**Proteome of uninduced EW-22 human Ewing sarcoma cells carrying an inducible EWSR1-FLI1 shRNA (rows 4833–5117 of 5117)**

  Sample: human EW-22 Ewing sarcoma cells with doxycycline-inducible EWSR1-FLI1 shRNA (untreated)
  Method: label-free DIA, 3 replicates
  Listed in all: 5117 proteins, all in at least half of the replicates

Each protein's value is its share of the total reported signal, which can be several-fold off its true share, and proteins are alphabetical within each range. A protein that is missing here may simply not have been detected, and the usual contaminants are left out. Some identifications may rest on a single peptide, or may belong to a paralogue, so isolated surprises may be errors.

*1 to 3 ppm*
AACS (Acetoacetyl-CoA synthetase) [Q86V21]; ABCB8 (Mitochondrial potassium channel ATP-binding subunit) [Q9NUT2]; ACYP1 (Acylphosphatase-1) [P07311]; AEBP1 (Adipocyte enhancer-binding protein 1) [Q8IUX7]; AGPAT4 (1-acyl-sn-glycerol-3-phosphate acyltransferase delta) [Q9NRZ5]; ANO10 (Anoctamin-10) [Q9NW15]; ARSL (Arylsulfatase L) [P51690]; B3GAT3 (Galactosylgalactosylxylosylprotein 3-beta-glucuronosyltransferase 3) [O94766]; B4GALT1 (Beta-1,4-galactosyltransferase 1) [P15291]; B4GALT5 (Beta-1,4-galactosyltransferase 5) [O43286].
BCAP29 (B-cell receptor-associated protein 29) [Q9UHQ4]; BET1L (BET1-like protein) [Q9NYM9]; BNIP2 (BCL2/adenovirus E1B 19 kDa protein-interacting protein 2) [Q12982]; C10orf90 ((E2-independent) E3 ubiquitin-conjugating enzyme FATS) [Q96M02]; C1QTNF3 (Complement C1q tumor necrosis factor-related protein 3) [Q9BXJ4]; C5orf24 (UPF0461 protein C5orf24) [Q7Z6I8]; CASP6 (Caspase-6) [P55212]; CC2D1A (Coiled-coil and C2 domain-containing protein 1A) [Q6P1N0]; CCDC59 (Thyroid transcription factor 1-associated protein 26) [Q9P031]; CD101 (Immunoglobulin superfamily member 2) [Q93033].
CDH6 (Cadherin-6) [P55285]; CDKN2AIPNL (CDKN2AIP N-terminal-like protein) [Q96HQ2]; CEP41 (Centrosomal protein of 41 kDa) [Q9BYV8]; CFAP74 (Cilia- and flagella-associated protein 74) [Q9C0B2]; CGREF1 (Cell growth regulator with EF hand domain protein 1) [Q99674]; CIZ1 (Cip1-interacting zinc finger protein) [Q9ULV3]; CLEC14A (C-type lectin domain family 14 member A) [Q86T13]; CLN3 (Battenin) [Q13286]; COMMD1 (COMM domain-containing protein 1) [Q8N668]; COMMD10 (COMM domain-containing protein 10) [Q9Y6G5].
COX7C (Cytochrome c oxidase subunit 7C, mitochondrial) [P15954]; CRIPT (Cysteine-rich PDZ-binding protein) [Q9P021]; CSPG4 (Chondroitin sulfate proteoglycan 4) [Q6UVK1]; CYBC1 (Cytochrome b-245 chaperone 1) [Q9BQA9]; DNAJC30 (DnaJ homolog subfamily C member 30, mitochondrial) [Q96LL9]; DYSF (Dysferlin) [O75923]; ECM1 (Extracellular matrix protein 1) [Q16610]; EFNA5 (Ephrin-A5) [P52803]; EGFL7 (Epidermal growth factor-like protein 7) [Q9UHF1]; EIF1 (Eukaryotic translation initiation factor 1) [P41567].
EP300 (Histone acetyltransferase p300) [Q09472]; ERLEC1 (Endoplasmic reticulum lectin 1) [Q96DZ1]; EXTL3 (Exostosin-like 3) [O43909]; FAM118A (Protein FAM118A) [Q9NWS6]; FBXO6 (F-box only protein 6) [Q9NRD1]; FMC1 (Protein FMC1 homolog) [Q96HJ9]; FN3K (Fructosamine-3-kinase) [Q9H479]; FNDC3B (Fibronectin type III domain-containing protein 3B) [Q53EP0]; FOXP4 (Forkhead box protein P4) [Q8IVH2]; FZD2 (Frizzled-2) [Q14332].
GAN (Gigaxonin) [Q9H2C0]; GBP3 (Guanylate-binding protein 3) [Q9H0R5]; GLRX (Glutaredoxin-1) [P35754]; GPN3 (GPN-loop GTPase 3) [Q9UHW5]; GPR180 (Integral membrane protein GPR180) [Q86V85]; GTF2H4 (General transcription factor IIH subunit 4) [Q92759]; HACD2 (Very-long-chain (3R)-3-hydroxyacyl-CoA dehydratase 2) [Q6Y1H2]; HEMK2 (Methyltransferase HEMK2) [Q9Y5N5]; IQCA1L (IQ and AAA domain-containing protein 1-like) [A6NCM1]; KATNAL1 (Katanin p60 ATPase-containing subunit A-like 1) [Q9BW62].
KGD4 (Alpha-ketoglutarate dehydrogenase component 4) [P82909]; KIAA1143 (Uncharacterized protein KIAA1143) [Q96AT1]; KIAA1671 (Uncharacterized protein KIAA1671) [Q9BY89]; LEPROTL1 (Leptin receptor overlapping transcript-like 1) [O95214]; LGMN (Legumain) [Q99538]; LLPH (Protein LLP homolog) [Q9BRT6]; LOXL1 (Lysyl oxidase homolog 1) [Q08397]; MACO1 (Macoilin) [Q8N5G2]; MAD2L2 (Mitotic spindle assembly checkpoint protein MAD2B) [Q9UI95]; MCFD2 (Multiple coagulation factor deficiency protein 2) [Q8NI22].
MFSD10 (Major facilitator superfamily domain-containing protein 10) [Q14728]; MLST8 (Target of rapamycin complex subunit LST8) [Q9BVC4]; MRFAP1 (MORF4 family-associated protein 1) [Q9Y605]; MRGBP (MRG/MORF4L-binding protein) [Q9NV56]; MT-CO3 (Cytochrome c oxidase subunit 3) [P00414]; MYO3A (Myosin-IIIa) [Q8NEV4]; NCKIPSD (NCK-interacting protein with SH3 domain) [Q9NZQ3]; NDE1 (Nuclear distribution protein nudE homolog 1) [Q9NXR1]; NDRG1 (Protein NDRG1) [Q92597]; NISCH (Nischarin) [Q9Y2I1].
NLGN4X (Neuroligin-4, X-linked) [Q8N0W4]; NOL3 (Nucleolar protein 3) [O60936]; NOS3 (Nitric oxide synthase 3) [P29474]; NOVA2 (RNA-binding protein Nova-2) [Q9UNW9]; NPAS2 (Neuronal PAS domain-containing protein 2) [Q99743]; NR2C2AP (Nuclear receptor 2C2-associated protein) [Q86WQ0]; NR2F2 (COUP transcription factor 2) [P24468]; NRGN (Neurogranin) [Q92686]; OPA3 (Optic atrophy 3 protein) [Q9H6K4]; ORMDL1 (ORM1-like protein 1) [Q9P0S3].
PBLD (Phenazine biosynthesis-like domain-containing protein) [P30039]; PBX3 (Pre-B-cell leukemia transcription factor 3) [P40426]; PDGFRB (Platelet-derived growth factor receptor beta) [P09619]; PIP5K1A (Phosphatidylinositol 4-phosphate 5-kinase type-1 alpha) [Q99755]; PNKP (Bifunctional polynucleotide phosphatase/kinase) [Q96T60]; PNPLA2 (Patatin-like phospholipase domain-containing protein 2) [Q96AD5]; PODXL2 (Podocalyxin-like protein 2) [Q9NZ53]; POLG2 (DNA polymerase subunit gamma-2) [Q9UHN1]; POM121C (Nuclear envelope pore membrane protein POM 121C) [A8CG34]; POMGNT2 (Protein O-linked-mannose beta-1,4-N-acetylglucosaminyltransferase 2) [Q8NAT1].
POU2F1 (POU domain, class 2, transcription factor 1) [P14859]; PPP3CB (Serine/threonine-protein phosphatase 2B catalytic subunit beta isoform) [P16298]; PRAME (Melanoma antigen preferentially expressed in tumors) [P78395]; PRKCH (Protein kinase C eta type) [P24723]; RAD1 (Cell cycle checkpoint protein RAD1) [O60671]; RETREG3 (Reticulophagy regulator 3) [Q86VR2]; RETSAT (All-trans-retinol 13,14-reductase) [Q6NUM9]; RHBDD2 (Rhomboid domain-containing protein 2) [Q6NTF9]; RICTOR (Rapamycin-insensitive companion of mTOR) [Q6R327]; RILPL1 (RILP-like protein 1) [Q5EBL4].
RNF138 (E3 ubiquitin-protein ligase RNF138) [Q8WVD3]; RRAGB (Ras-related GTP-binding protein B) [Q5VZM2]; RRAS (Ras-related protein R-Ras) [P10301]; RYBP (RING1 and YY1-binding protein) [Q8N488]; SBNO1 (Protein strawberry notch homolog 1) [A3KN83]; SCUBE3 (Signal peptide, CUB and EGF-like domain-containing protein 3) [Q8IX30]; SELENOF (Selenoprotein F) [O60613]; SELENOH (Selenoprotein H) [Q8IZQ5]; SKI (Ski oncogene) [P12755]; SKP2 (S-phase kinase-associated protein 2) [Q13309].
SLC16A2 (Monocarboxylate transporter 8) [P36021]; SLC37A3 (Sugar phosphate exchanger 3) [Q8NCC5]; SMAD1 (Mothers against decapentaplegic homolog 1) [Q15797]; SMG5 (Nonsense-mediated mRNA decay factor SMG5) [Q9UPR3]; SNAP29 (Synaptosomal-associated protein 29) [O95721]; SNAPC4 (snRNA-activating protein complex subunit 4) [Q5SXM2]; SNX19 (Sorting nexin-19) [Q92543]; SPECC1 (Cytospin-B) [Q5M775]; STARD7 (StAR-related lipid transfer protein 7, mitochondrial) [Q9NQZ5]; STAT5A (Signal transducer and activator of transcription 5A) [P42229].
STK25 (Serine/threonine-protein kinase 25) [O00506]; SYVN1 (E3 ubiquitin-protein ligase synoviolin) [Q86TM6]; TBC1D23 (TBC1 domain family member 23) [Q9NUY8]; TCF7L2 (Transcription factor 7-like 2) [Q9NQB0]; THG1L (Probable tRNA(His) guanylyltransferase) [Q9NWX6]; THSD4 (Thrombospondin type-1 domain-containing protein 4) [Q6ZMP0]; TIPIN (TIMELESS-interacting protein) [Q9BVW5]; TM9SF1 (Transmembrane 9 superfamily member 1) [O15321]; TMEM123 (Porimin) [Q8N131]; TMEM131 (Transmembrane protein 131) [Q92545].
TMEM161A (Transmembrane protein 161A) [Q9NX61]; TMEM164 (Transmembrane protein 164) [Q5U3C3]; TOR1B (Torsin-1B) [O14657]; TOR2A (Torsin-2A) [Q5JU69]; TRIM21 (E3 ubiquitin-protein ligase TRIM21) [P19474]; TXNDC15 (Thioredoxin domain-containing protein 15) [Q96J42]; UBE2E3 (Ubiquitin-conjugating enzyme E2 E3) [Q969T4]; USP22 (Ubiquitin carboxyl-terminal hydrolase 22) [Q9UPT9]; USP33 (Ubiquitin carboxyl-terminal hydrolase 33) [Q8TEY7]; USP54 (Ubiquitin carboxyl-terminal hydrolase 54) [Q70EL1].
VPS26C (Vacuolar protein sorting-associated protein 26C) [O14972]; WRN (Bifunctional 3'-5' exonuclease/ATP-dependent helicase WRN) [Q14191]; XPA (DNA repair protein complementing XP-A cells) [P23025]; ZBTB8OS (Protein archease) [Q8IWT0]; ZMIZ2 (Zinc finger MIZ domain-containing protein 2) [Q8NF64]; ZMYND11 (Zinc finger MYND domain-containing protein 11) [Q15326]; ZNF197 (Zinc finger protein 197) [O14709]; ZNF217 (Zinc finger protein 217) [O75362]; ZNF384 (Zinc finger protein 384) [Q8TF68].

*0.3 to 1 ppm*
ABCC4 (ATP-binding cassette sub-family C member 4) [O15439]; AHDC1 (Transcription factor Gibbin) [Q5TGY3]; ALKBH4 (Alpha-ketoglutarate-dependent dioxygenase alkB homolog 4) [Q9NXW9]; ATXN3 (Ataxin-3) [P54252]; BAG4 (BAG family molecular chaperone regulator 4) [O95429]; BECN1 (Beclin-1) [Q14457]; BOD1 (Biorientation of chromosomes in cell division protein 1) [Q96IK1]; BRAF (Serine/threonine-protein kinase B-raf) [P15056]; BRD7 (Bromodomain-containing protein 7) [Q9NPI1]; C18orf32 (UPF0729 protein C18orf32) [Q8TCD1]; CCDC8 (Coiled-coil domain-containing protein 8) [Q9H0W5]; CCNA2 (Cyclin-A2) [P20248]; CDR2 (Cerebellar degeneration-related protein 2) [Q01850]; CKS1B (Cyclin-dependent kinases regulatory subunit 1) [P61024]; CNRIP1 (CB1 cannabinoid receptor-interacting protein 1) [Q96F85].
COP1 (E3 ubiquitin-protein ligase COP1) [Q8NHY2]; COX15 (Heme A synthase COX15) [Q7KZN9]; CPNE2 (Copine-2) [Q96FN4]; DBI (Acyl-CoA-binding protein) [P07108]; DENND6A (Protein DENND6A) [Q8IWF6]; DHRS4 (Dehydrogenase/reductase SDR family member 4) [Q9BTZ2]; DHX32 (Putative pre-mRNA-splicing factor ATP-dependent RNA helicase DHX32) [Q7L7V1]; DMAC2L (ATP synthase subunit s, mitochondrial) [Q99766]; DOP1B (Protein DOP1B) [Q9Y3R5]; DTL (Denticleless protein homolog) [Q9NZJ0]; EHBP1L1 (EH domain-binding protein 1-like protein 1) [Q8N3D4]; EXOG (Nuclease EXOG, mitochondrial) [Q9Y2C4]; FAHD2A (Oxaloacetate tautomerase FAHD2A, mitochondrial) [Q96GK7]; FBXW11 (F-box/WD repeat-containing protein 11) [Q9UKB1]; FER (Tyrosine-protein kinase Fer) [P16591].
FOXJ3 (Forkhead box protein J3) [Q9UPW0]; GABARAP (Gamma-aminobutyric acid receptor-associated protein) [O95166]; GIPC2 (PDZ domain-containing protein GIPC2) [Q8TF65]; GK (Glycerol kinase) [P32189]; GPATCH11 (G patch domain-containing protein 11) [Q8N954]; GSE1 (Genetic suppressor element 1) [Q14687]; HNRNPA1L2 (Heterogeneous nuclear ribonucleoprotein A1-like 2) [Q32P51]; IGFBP5 (Insulin-like growth factor-binding protein 5) [P24593]; INPP5K (Inositol polyphosphate 5-phosphatase K) [Q9BT40]; IRS1 (Insulin receptor substrate 1) [P35568]; ITM2B (Integral membrane protein 2B) [Q9Y287]; KCNAB2 (Voltage-gated potassium channel subunit beta-2) [Q13303]; KDELR2 (ER lumen protein-retaining receptor 2) [P33947]; LEPROT (Leptin receptor gene-related protein) [O15243]; MARS2 (Methionine--tRNA ligase, mitochondrial) [Q96GW9].
MAST3 (Microtubule-associated serine/threonine-protein kinase 3) [O60307]; MAZ (Myc-associated zinc finger protein) [P56270]; MEF2D (Myocyte-specific enhancer factor 2D) [Q14814]; MEGF6 (Multiple epidermal growth factor-like domains protein 6) [O75095]; MGP (Matrix Gla protein) [P08493]; MPHOSPH6 (M-phase phosphoprotein 6) [Q99547]; MTFR2 (Mitochondrial fission regulator 2) [Q6P444]; NDUFB2 (NADH dehydrogenase [ubiquinone] 1 beta subcomplex subunit 2, mitochondrial) [O95178]; NSUN5 (28S rRNA (cytosine-C(5))-methyltransferase) [Q96P11]; OSTF1 (Osteoclast-stimulating factor 1) [Q92882]; PANX1 (Pannexin-1) [Q96RD7]; PCGF6 (Polycomb group RING finger protein 6) [Q9BYE7]; PCSK1N (ProSAAS) [Q9UHG2]; PCYOX1L (Prenylcysteine oxidase 1-like) [Q8NBM8]; PGS1 (CDP-diacylglycerol--glycerol-3-phosphate 3-phosphatidyltransferase, mitochondrial) [Q32NB8].
PKD2 (Polycystin-2) [Q13563]; PLSCR3 (Phospholipid scramblase 3) [Q9NRY6]; PLXNA1 (Plexin-A1) [Q9UIW2]; POGK (Pogo transposable element with KRAB domain) [Q9P215]; POLR2K (DNA-directed RNA polymerases I, II, and III subunit RPABC4) [P53803]; PRKD3 (Serine/threonine-protein kinase D3) [O94806]; RAB3D (Ras-related protein Rab-3D) [O95716]; RAD9A (Cell cycle checkpoint control protein RAD9A) [Q99638]; RBPMS (RNA-binding protein with multiple splicing) [Q93062]; RC3H1 (Roquin-1) [Q5TC82]; REPIN1 (DNA-binding protein REPIN1) [Q9BWE0]; RNF181 (E3 ubiquitin-protein ligase RNF181) [Q9P0P0]; RNPC3 (RNA-binding region-containing protein 3) [Q96LT9]; SAP25 (Histone deacetylase complex subunit SAP25) [Q8TEE9]; SF3B5 (Splicing factor 3B subunit 5) [Q9BWJ5].
SFTPC (Surfactant protein C) [P11686]; SKA3 (Spindle and kinetochore-associated protein 3) [Q8IX90]; SLC24A2 (Sodium/potassium/calcium exchanger 2) [Q9UI40]; SLC25A40 (Mitochondrial glutathione transporter SLC25A40) [Q8TBP6]; SLC39A10 (Zinc transporter ZIP10) [Q9ULF5]; SLC9B2 (Sodium/hydrogen exchanger 9B2) [Q86UD5]; STX3 (Syntaxin-3) [Q13277]; SUPT3H (Transcription initiation protein SPT3 homolog) [O75486]; TAF10 (Transcription initiation factor TFIID subunit 10) [Q12962]; TAF2 (Transcription initiation factor TFIID subunit 2) [Q6P1X5]; TARBP2 (RISC-loading complex subunit TARBP2) [Q15633]; TCEAL3 (Transcription elongation factor A protein-like 3) [Q969E4]; TIMM17A (Mitochondrial import inner membrane translocase subunit Tim17-A) [Q99595]; TLE5 (TLE family member 5) [Q08117]; TLK2 (Serine/threonine-protein kinase tousled-like 2) [Q86UE8].
TMED1 (Transmembrane emp24 domain-containing protein 1) [Q13445]; TMEM259 (Membralin) [Q4ZIN3]; TMEM50A (Transmembrane protein 50A) [O95807]; TTC38 (Tetratricopeptide repeat protein 38) [Q5R3I4]; TTC7B (Tetratricopeptide repeat protein 7B) [Q86TV6]; UBE2E2 (Ubiquitin-conjugating enzyme E2 E2) [Q96LR5]; URGCP (Up-regulator of cell proliferation) [Q8TCY9]; VEZT (Vezatin) [Q9HBM0]; VTI1A (Vesicle transport through interaction with t-SNAREs homolog 1A) [Q96AJ9]; WASH6P (WAS protein family homolog 6) [Q9NQA3]; WBP2 (WW domain-binding protein 2) [Q969T9]; WWP2 (NEDD4-like E3 ubiquitin-protein ligase WWP2) [O00308]; ZC2HC1A (Zinc finger C2HC domain-containing protein 1A) [Q96GY0].

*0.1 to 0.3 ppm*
BAP1 (Ubiquitin carboxyl-terminal hydrolase BAP1) [Q92560]; BBS4 (BBSome complex member BBS4) [Q96RK4]; CASP9 (Caspase-9) [P55211]; CD82 (CD82 antigen) [P27701]; CES2 (Cocaine esterase) [O00748]; CLCN4 (H(+)/Cl(-) exchange transporter 4) [P51793]; DAB1 (Disabled homolog 1) [O75553]; GMEB2 (Glucocorticoid modulatory element-binding protein 2) [Q9UKD1]; HOXC11 (Homeobox protein Hox-C11) [O43248]; MANBAL (Protein MANBAL) [Q9NQG1]; MIEF1 (Mitochondrial dynamics protein MIEF1) [Q9NQG6]; P3H3 (Prolyl 3-hydroxylase 3) [Q8IVL6]; PIAS2 (E3 SUMO-protein ligase PIAS2) [O75928]; PRPF18 (Pre-mRNA-splicing factor 18) [Q99633]; SPDL1 (Protein Spindly) [Q96EA4]; TMEM39A (Transmembrane protein 39A) [Q9NV64]; TXN2 (Thioredoxin, mitochondrial) [Q99757]; TYROBP (TYRO protein tyrosine kinase-binding protein) [O43914]; YBEY (Endoribonuclease YbeY) [P58557]; ZC3H8 (Zinc finger CCCH domain-containing protein 8) [Q8N5P1].

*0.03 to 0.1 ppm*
CCDC102A (Coiled-coil domain-containing protein 102A) [Q96A19]; ERBB2 (Receptor tyrosine-protein kinase erbB-2) [P04626]; SMPX (Small muscular protein) [Q9UHP9].